== GP1BB – Platelet glycoprotein Ib beta chain, Homo sapiens ==

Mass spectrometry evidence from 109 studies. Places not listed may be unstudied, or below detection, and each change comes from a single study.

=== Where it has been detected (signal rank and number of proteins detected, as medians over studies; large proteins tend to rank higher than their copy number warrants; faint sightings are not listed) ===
* platelets	no. 41 of 3100 (7 studies, 3 to 120)
* blood	no. 79 of 3400 (1 study)
* blood platelets	no. 89 of 2600 (4 studies, 25 to 980)
* occipital artery	no. 170 of 4200 (1 study)
* thrombus	no. 140 of 1800 (2 studies, 98 to 180)
* platelet-rich fibrin	no. 79 of 180 (1 study)
* temporal artery	no. 380 of 4200 (1 study)
* mural thrombus	no. 280 of 1700 (1 study)
* leukocytes	no. 240 of 880 (1 study)
* thoracic aorta	no. 780 of 6800 (1 study)
* vertebra	no. 800 of 5700 (1 study)
* blood plasma	no. 290 of 540 (8 studies, middle half 240 to 340)
* cerebral thrombus	no. 320 of 530 (1 study)
* HEL cells	no. 1100 of 5500 (1 study)
* intermediate monocytes	no. 1000 of 4100 (1 study)
* spleen	no. 930 of 3200 (1 study)
* H460 cells	no. 1500 of 6500 (1 study)
* skull	no. 1300 of 4200 (2 studies, 1000 to 1500)
* peripheral blood mononuclear cells	no. 1700 of 6100 (4 studies, 310 to 3000)
* CD34+ bone marrow cells	no. 1400 of 4100 (1 study)
* pelvis	no. 1700 of 5400 (1 study)
* monocytes	no. 1400 of 3400 (2 studies, 610 to 2100)
* blood neutrophils	no. 1500 of 3400 (2 studies, 840 to 2100)
* bone marrow plasma cells	no. 1700 of 4400 (2 studies, 710 to 2800)
* adrenal gland	no. 2600 of 6900 (2 studies, 1400 to 3700)
* subcutaneous adipose tissue	no. 2300 of 4800 (2 studies, 1400 to 3100)
* pelvis bone marrow	no. 2400 of 5500 (1 study)
* K562 cells	no. 2800 of 6200 (15 studies, middle half 1600 to 3600)
* melanoma	no. 2500 of 4800 (1 study)
* rectal cancer	no. 2500 of 4000 (1 study)
* peripheral blood leukemia cells	no. 3000 of 5700 (2 studies, 2300 to 3700)
* vertebra bone marrow	no. 2900 of 5400 (1 study)
* medulloblastoma	no. 3900 of 8200 (1 study)
* medulloblastoma tumor	no. 3900 of 8300 (1 study)
* CD4+CCR6+ T cells	no. 3100 of 5000 (1 study)
* AML blasts	no. 3400 of 5000 (1 study)
* breast	no. 4400 of 7300 (1 study)
* head and neck squamous cell carcinoma tumor	no. 5000 of 9200 (1 study)
* ovarian tumor	no. 5200 of 8900 (1 study)
* mobilized peripheral blood CD34+ cells	no. 5100 of 8300 (1 study)
* lung	no. 5900 of 9800 (2 studies, 5600 to 6300)
* Huh7 cells	no. 6800 of 10000 (2 studies, 6200 to 7400)

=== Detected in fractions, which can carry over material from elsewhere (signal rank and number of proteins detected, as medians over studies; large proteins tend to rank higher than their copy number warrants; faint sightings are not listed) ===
* platelets, extracellular vesicles	no. 38 of 570 (2 studies, 37 to 40)
* blood plasma, extracellular vesicles	no. 80 of 820 (10 studies, middle half 54 to 140)
* platelets, secretome	no. 160 of 1900 (1 study)
* CD138+ myeloma plasma cells, cell surface	no. 100 of 510 (1 study)
* K562 cells, extracellular vesicles	no. 180 of 1200 (1 study)
* bone marrow, extracellular vesicles	no. 160 of 950 (1 study)
* K562 cells, mitochondria insoluble fraction	no. 280 of 2700 (1 study)
* blood plasma, depleted of abundant proteins	no. 240 of 1900 (4 studies, 65 to 480)
* C91/PL cells, virions (Homo sapiens with Human T-lymphotropic virus 1)	no. 370 of 2100 (1 study)

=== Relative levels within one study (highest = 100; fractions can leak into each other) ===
* vertebra 100, skull 74, pelvis 47
* K562 cells 100, MOLM-16 cells 12, NOMO-1 cells 4
* fractions of MDA-MB-231 cells: small extracellular vesicles 100

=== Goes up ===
* plasma-derived extracellular vesicles from patients with visceral leishmaniasis; 1 month after liposomal amphotericin B treatment vs active disease before treatment: 5.1× (n=3, technical repeats)
* plasma-derived extracellular vesicles from patients with visceral leishmaniasis; 3 months after liposomal amphotericin B treatment vs active disease before treatment: 4× (n=3, technical repeats)
* human carotid artery tissue; complicated lesion vs healthy artery: quantified only in Complicated lesion (n=5)
* human carotid artery tissue; complicated lesion vs atheromatous plaque: quantified only in Complicated lesion (n=5)
* brain microvessels isolated from post-mortem human cortex; development group (neonates and infants) vs children and adults: 3.4× (n=10)
* human H460 lung cancer cells; TM9SF2 knockdown vs non-targeting shRNA control: 1.5× (n=3)
* human Huh7 hepatoma cells; 10 mM FAC vs untreated: 2.3× (n=4)
* human Huh7 hepatoma cells; 10 mM FAC with copper vs untreated: 2× (n=4)
* lysosomes isolated by Lyso-IP from human K562 CRISPRi cells (total lysosomal extract); ATP6V1E1 knockdown vs non-targeting control: 3.7× (n=3)
* tissue-engineered human veins; reconditioning with whole blood vs decellularized: 6.8× (n=15)

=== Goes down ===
* adrenal gland tissue from children; adrenocortical tumour vs normal adrenal tissue: 3.7× (n=32)
* surgically resected breast tissue from patients with triple-negative breast cancer; triple-negative breast tumor vs matched adjacent non-tumor tissue: 8.3× (n=9)
* human HEK293T cells; MLN4924 (2 µM, 24 h) vs DMSO: 3.6× (n=3)
* human K562 leukemia cells; CDS2 knockout vs control sgRNA: 1.7× (n=4)
* RNA-crosslinked protein interphase (OOPS) from human KU812 cells; RUNX1 depletion vs control: 2.5× (n=3)

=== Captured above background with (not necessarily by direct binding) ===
* StcE E447D mucin pull-downs from human K562 leukemia cell lysate vs human K562 leukemia cell lysate; StcE E447D pull-down vs unenriched lysate: 55× (n=3)

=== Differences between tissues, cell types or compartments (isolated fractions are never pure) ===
* Homo sapiens; primary adipocytes vs stromal vascular fraction: 3.5× lower (n=7)
* cortical brain tissue of healthy adult humans; isolated cerebral vessels vs bulk cortical tissue: quantified only in Isolated vessels (n=4)
* Homo sapiens; skull vs pelvis: 1.6× higher (n=15)

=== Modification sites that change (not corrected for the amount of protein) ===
* S191 phosphorylation (P13224): washed blood platelets from healthy adult volunteers; CRP-XL (10 µg/ml, 5 min) vs resting: 1.7× lower (n=5)
* T193 phosphorylation (P13224): washed blood platelets from healthy adult volunteers; CRP-XL (10 µg/ml, 5 min) vs resting: 1.3× lower (n=5)